== Drosophila melanogaster Ance (Angiotensin-converting enzyme) ==

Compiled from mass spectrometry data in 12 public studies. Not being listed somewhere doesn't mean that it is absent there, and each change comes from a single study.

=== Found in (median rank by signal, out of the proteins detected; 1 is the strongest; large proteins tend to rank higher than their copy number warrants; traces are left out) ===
- midgut	#220 of 1400 (3 studies, 200 to 710)
- larva	#460 of 5100 (2 studies, 250 to 660)
- trachea	#180 of 700 (1 study)
- prepupa	#580 of 6900 (1 study)
- head	#1500 of 5300 (3 studies, 1000 to 1800)
- whole body	#1500 of 4900 (2 studies)
- testis	#2800 of 5700 (1 study)

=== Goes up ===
- salm knockdown vs wild type, in indirect flight muscles of adult Drosophila melanogaster: 1.6-fold (n=2)

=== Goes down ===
- P. entomophila infection (6 h) vs uninfected, in dissected guts of adult male Drosophila melanogaster: 2.3-fold (n=5)
- P. entomophila infection (16 h) vs uninfected, in dissected guts of adult male Drosophila melanogaster: 3.7-fold (n=5)
- P. entomophila infection (16 h) vs uninfected, in dissected guts of adult female Drosophila melanogaster: 4.9-fold (n=5)
- 0 h RPF vs -4 h RPF, in midguts of w1118 Drosophila melanogaster animals: 1.7-fold (n=4)